**Homo sapiens Sodium-dependent multivitamin transporter (SLC5A6) (entries 1 to 187 of 374)**

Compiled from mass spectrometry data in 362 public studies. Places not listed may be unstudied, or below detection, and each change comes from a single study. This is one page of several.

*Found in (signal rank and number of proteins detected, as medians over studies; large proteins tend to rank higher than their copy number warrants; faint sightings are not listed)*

• A549-ACE2 cells (Homo sapiens with Severe acute respiratory syndrome-related coronavirus) | #49 of 5700 (1 study)
• brain organoids (Homo sapiens with Oropouche virus) | #800 of 5200 (1 study)
• hESC-derived organoids | #1400 of 7200 (1 study)
• SK-MEL-28 cells | #2100 of 11000 (1 study)
• OV231 cells | #1700 of 7200 (1 study)
• BE(2)-C cells | #1900 of 7400 (1 study)
• trophectoderm-like cells | #2000 of 8600 (1 study)
• A673 cells | #1700 of 5900 (2 studies, 1400 to 2000)
• placenta barrier model | #1900 of 7000 (1 study)
• A549-ACE2 cells | #1700 of 5400 (2 studies, 42 to 3400)
• A549-ACE2 cells (Homo sapiens with Severe acute respiratory syndrome coronavirus 2) | #1700 of 5400 (2 studies, 54 to 3400)
• Kasumi-1 cells | #1600 of 4500 (1 study)
• Ramos cells | #2100 of 6800 (1 study)
• 1321N1 cells | #2700 of 11000 (1 study)
• meningioma | #1300 of 2100 (1 study)
• ACH-3P cells | #1400 of 2600 (1 study)
• SK-BR-3 cells | #2200 of 5600 (3 studies, 1500 to 2800)
• BeWo b30 cells | #1900 of 4000 (1 study)
• induced pluripotent stem cells | #2700 of 7800 (12 studies, middle half 2200 to 3500)
• Flp-In T-REx 293 cells | #2800 of 8300 (1 study)
• mature monocyte-derived dendritic cells | #1900 of 3800 (1 study)
• cerebral organoids | #2800 of 7300 (2 studies, 2500 to 3000)
• D283 Med cells | #3200 of 9600 (1 study)
• Merkel cell carcinoma xenograft tumor (Homo sapiens with Mus musculus) | #3400 of 11000 (1 study)
• glioma stem cells | #3000 of 8500 (2 studies, 2100 to 3900)
• HEK293T cells (Homo sapiens with Severe acute respiratory syndrome coronavirus 2) | #2400 of 5200 (1 study)
• A2780 cells | #2900 of 7600 (2 studies, 2000 to 3900)
• GP2d cells | #2700 of 6700 (1 study)
• pancreatic cancer cells | #2800 of 7000 (2 studies, 2000 to 3600)
• SK-N-BE(2)-C cells | #2300 of 4700 (1 study)
• iPSC-derived neurons | #2900 of 7500 (4 studies, 2100 to 4400)
• MCF-7 cells | #2700 of 6500 (16 studies, middle half 2500 to 3000)
• PSN1 cells | #3300 of 8900 (1 study)
• iPSC-derived midbrain progenitor cells | #2800 of 6700 (1 study)
• induced hepatocytes | #2700 of 5900 (1 study)
• monocyte-derived mature dendritic cells | #2200 of 3900 (1 study)
• HepG2 cells | #2900 of 6700 (17 studies, middle half 2300 to 3100)
• LS1034 cells | #3100 of 7900 (1 study)
• K562 cells | #3000 of 6900 (15 studies, middle half 2200 to 3600)
• iPSC-derived dopaminergic neurons | #3400 of 8800 (1 study)
• OCI-AML2 cells | #2400 of 4400 (1 study)
• mature monocyte-derived dendritic cells (Homo sapiens with human herpesvirus 1) | #2200 of 3800 (1 study)
• H1299 cells | #3200 of 7500 (2 studies, 2900 to 3500)
• OV81.2 cells | #3100 of 7200 (1 study)
• SW480 cells | #3200 of 7400 (6 studies, 2200 to 5700)
• NT2-D1 cells | #2600 of 4800 (1 study)
• monocyte-derived mature dendritic cells (Homo sapiens with Human alphaherpesvirus 2) | #2300 of 3900 (1 study)
• LS180 cells | #3900 of 11000 (1 study)
• U937 cells | #2500 of 4400 (1 study)
• SNU-C5 cells (Homo sapiens with Escherichia coli) | #3600 of 9100 (1 study)
• MIA PaCa-2 cells | #2900 of 6100 (3 studies, 2800 to 3900)
• mature monocyte-derived dendritic cells (Homo sapiens with human herpesvirus 2) | #2300 of 3800 (1 study)
• OE33 cells | #2800 of 5500 (1 study)
• MEL202 R625G-DEG cells | #3400 of 7900 (1 study)
• SaOS-2 cells | #3200 of 7000 (1 study)
• VL-17A cells | #3000 of 6100 (1 study)
• HepAD38 cells | #2600 of 4400 (1 study)
• monocyte-derived mature dendritic cells (Homo sapiens with Human alphaherpesvirus 1) | #2400 of 3900 (1 study)
• sperm | #3200 of 6800 (2 studies)
• jejunal mucosa | #3100 of 6400 (1 study)
• A549 cells | #3300 of 6900 (13 studies, middle half 2900 to 3600)
• U2OS cells | #3400 of 7300 (6 studies, 2400 to 5300)
• H460 cells | #3200 of 6500 (1 study)
• SNU-C5 cells | #3500 of 8000 (1 study)
• QBI-293 cells | #3300 of 7000 (1 study)
• iPSC-derived cardiomyocytes | #3800 of 8800 (2 studies, 3100 to 4500)
• T-REx-293 cells | #3800 of 8900 (1 study)
• T47D cells | #3100 of 5700 (2 studies, 2700 to 3400)
• HCT116 cells | #3700 of 8100 (8 studies, middle half 3100 to 4600)
• HAP1 cells | #3500 of 7100 (9 studies, middle half 3200 to 4300)
• embryonic stem cells | #3500 of 7200 (5 studies, 2500 to 5700)
• CD4+ T cells | #3600 of 7700 (1 study)
• RKO cells | #3400 of 6700 (2 studies, 3400 to 3500)
• SK-N-BE(2) cells | #3500 of 6800 (2 studies, 2900 to 4000)
• HEK293T cells | #3500 of 7000 (21 studies, middle half 2900 to 4000)
• jejunal enteroids | #3500 of 6700 (1 study)
• KYSE-270 cells | #3900 of 8300 (1 study)
• MDA-MB-468 cells | #3300 of 6200 (4 studies, 2100 to 4000)
• A549 cells (Homo sapiens with Simian adenovirus Y25 with Severe acute respiratory syndrome coronavirus 2) | #3400 of 6400 (1 study)
• cultured cancer cells | #3900 of 8300 (1 study)
• liver | #3200 of 5600 (3 studies, 2500 to 4000)
• colorectal cancer organoids | #3400 of 6300 (2 studies, 3100 to 3700)
• ERα-CALUX cells | #3000 of 4700 (1 study)
• neural stem cells | #4000 of 8400 (2 studies, 3300 to 4700)
• pluripotent stem cells | #3300 of 5600 (1 study)
• HEK293 cells | #3700 of 7200 (19 studies, middle half 3000 to 4300)
• COR-L24 cells | #4000 of 8500 (1 study)
• iPSC-derived retinal pigment epithelium | #3800 of 7600 (1 study)
• Huh7 cells | #3800 of 7600 (7 studies, 2200 to 4200)
• A549 cells (Homo sapiens with Influenza A virus) | #4100 of 8600 (1 study)
• SU.86.86 cells | #3900 of 7900 (1 study)
• MFM223 and MDA-MB-231 cells | #3700 of 6900 (1 study)
• PEO1 cells | #3500 of 6300 (1 study)
• patient-derived tumoroids | #3600 of 6600 (1 study)
• SW1463 cells | #4100 of 8600 (1 study)
• MUTZ-3 cells | #2900 of 4200 (1 study)
• NCI-H2030 cells | #3400 of 5600 (2 studies, 3200 to 3600)
• U-87 MG cells | #4100 of 7900 (2 studies, 3200 to 5000)
• MEG-01 cells | #4000 of 7300 (2 studies, 3900 to 4000)
• gastric cancer cell lines | #4000 of 7500 (1 study)
• SH-SY5Y cells | #4300 of 8600 (6 studies, 3300 to 5200)
• KM12C cells | #3900 of 6800 (1 study)
• A375 cells | #3900 of 6800 (7 studies, 2700 to 6200)
• LNCaP cells | #4100 of 7400 (2 studies, 4000 to 4200)
• cancer cell lines | #4000 of 6900 (2 studies, 3900 to 4000)
• DU145 cells | #3800 of 6200 (2 studies, 3300 to 4200)
• AsPC-1 cells | #3900 of 6700 (1 study)
• hepatocytes | #3400 of 5100 (1 study)
• Panc 10.05 cells | #3600 of 5500 (1 study)
• giant cell tumor of bone cells | #4100 of 7000 (1 study)
• Huh7 cells (Homo sapiens with Severe acute respiratory syndrome coronavirus 2) | #4200 of 7600 (1 study)
• retinal pigment epithelium | #4100 of 7100 (1 study)
• HCT-15 cells | #3700 of 5900 (2 studies, 3600 to 3900)
• HFFF-TERT fibroblasts (Homo sapiens with Human betaherpesvirus 5) | #3900 of 6200 (1 study)
• KM12SM cells | #4000 of 6700 (1 study)
• 293T cells | #4300 of 7600 (1 study)
• 293T cells (Homo sapiens with Severe acute respiratory syndrome coronavirus 2) | #4300 of 7600 (1 study)
• MelJuSo cells | #4100 of 6700 (1 study)
• HaCaT cells | #4600 of 8400 (1 study)
• U1 cells (Homo sapiens with Human immunodeficiency virus 1) | #4000 of 6400 (1 study)
• PANC-1 cells | #4600 of 8400 (3 studies, 4000 to 5500)
• iPSC-derived macrophages | #4800 of 9100 (1 study)
• monocyte-derived macrophages | #4100 of 6300 (2 studies, 4000 to 4100)
• lymphoma cell lines | #4900 of 9100 (1 study)
• osteosarcoma cells | #4300 of 7100 (1 study)
• Huh7 cells (Homo sapiens with SARS coronavirus) | #4100 of 6500 (1 study)
• HEL cells | #3800 of 5500 (1 study)
• MAST109 cells | #4800 of 8700 (1 study)
• HUVEC-CS cells | #4000 of 5900 (1 study)
• NCI-H1568 cells | #4400 of 7200 (1 study)
• jejunal enterocytes | #4100 of 6200 (1 study)
• breast | #4500 of 7300 (1 study)
• telencephalic organoids | #4000 of 5900 (1 study)
• BT-474 cells | #4600 of 7700 (2 studies, 3700 to 5500)
• N/TERT-1 keratinocytes | #4400 of 6900 (1 study)
• K029A cells | #4200 of 6300 (1 study)
• WM239A cells | #4500 of 7200 (1 study)
• KM12 cells | #4300 of 6700 (1 study)
• PLB-985 cells | #4100 of 5900 (1 study)
• HT-1080 cells | #4900 of 8500 (2 studies, 3700 to 6100)
• AML cells | #4300 of 6600 (1 study)
• KG-1 cells | #4100 of 6000 (1 study)
• SKM-1 cells | #4100 of 6000 (1 study)
• OVCAR-3 cells | #5000 of 8700 (2 studies, 3900 to 6000)
• SK-MEL-2 cells | #4400 of 6600 (1 study)
• iPSC-derived astrocytes | #4500 of 6800 (2 studies, 4100 to 4800)
• induced neurons | #4700 of 7600 (3 studies, 1800 to 5300)
• MCF10A cells | #4700 of 7400 (3 studies, 3900 to 6300)
• Mast97 cells | #5100 of 8700 (1 study)
• SW620 cells | #4500 of 6800 (3 studies, 4200 to 5100)
• Ewing sarcoma cells | #4700 of 7300 (1 study)
• Jurkat cells | #5000 of 8000 (4 studies, 3100 to 5600)
• HEK293 Flp-In cells | #5100 of 8400 (1 study)
• HMC3 cells | #5000 of 8100 (2 studies, 4700 to 5300)
• TT cells | #5000 of 8100 (1 study)
• lentoid bodies | #5200 of 8700 (1 study)
• MV4-11 cells | #5100 of 8400 (2 studies, 4100 to 6200)
• iPSC-derived cardiac cells | #4700 of 6800 (1 study)
• JJN-3 cells | #5200 of 8400 (1 study)
• SK-MEL-147 cells | #5100 of 8000 (1 study)
• cultured breast cell line | #4800 of 6900 (1 study)
• THP-1 macrophages (Homo sapiens with Vaccinia virus) | #4800 of 7200 (1 study)
• bone marrow mesenchymal stem cells | #4800 of 7100 (1 study)
• DLD-1 cells | #5500 of 8900 (3 studies, 3600 to 5500)
• SW1990 cells | #4800 of 7000 (1 study)
• THP-1 macrophages | #4900 of 7100 (1 study)
• MDA-MB-231 cells | #5600 of 9400 (3 studies, 3100 to 5900)
• PC-3 cells | #5100 of 7600 (3 studies, 4400 to 6100)
• RC-K8 cells | #5300 of 7800 (1 study)
• KCNR cells | #5600 of 8700 (1 study)
• H441 cells | #5300 of 7600 (1 study)
• prostate cancer cells | #6000 of 9600 (1 study)
• LPS141 cells | #5600 of 8200 (1 study)
• embryoid bodies | #6500 of 9500 (1 study)

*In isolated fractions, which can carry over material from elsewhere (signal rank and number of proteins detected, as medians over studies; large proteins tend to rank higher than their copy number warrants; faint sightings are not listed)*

• MT-2 cells, extracellular vesicles (Homo sapiens with human T-lymphotropic virus 1) | #18 of 570 (1 study)
• T128 cells, cell surface | #44 of 2800 (1 study)
• BJAB cells, cell surface | #43 of 940 (1 study)
• MIA PaCa-2 cells, cell surface | #62 of 1300 (1 study)
• REH cells, cell surface | #87 of 2300 (1 study)
• EBV B lymphoblastoid cells, cell surface | #110 of 2700 (1 study)
• SK-N-BE(2)-C cells, plasma membrane | #160 of 4900 (1 study)
• ARH-77 cells, cell surface | #130 of 2500 (1 study)
• NBL-S cells, plasma membrane | #200 of 4800 (1 study)
• RS4;11 cells, cell surface | #150 of 2600 (1 study)
• myeloma cell lines, cell surface | #94 of 850 (1 study)
• PANC-1 cells, cell surface | #130 of 1400 (1 study)
• NB-EBC1 cells, plasma membrane | #250 of 5000 (1 study)